# Toxoplasma gondii TGGT1_224060 (putative thioredoxin) [A0A125YVC0]

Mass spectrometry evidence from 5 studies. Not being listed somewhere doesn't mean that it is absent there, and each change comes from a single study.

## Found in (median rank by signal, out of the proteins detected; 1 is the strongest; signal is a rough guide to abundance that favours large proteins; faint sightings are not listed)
* tachyzoites [no. 400 of 4400 (3 studies, 310 to 420)]
* cultured cells [no. 450 of 2600 (1 study)]

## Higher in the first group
* cultured human cells | Toxoplasma gondii infection vs uninfected | quantified only in infected (n=6)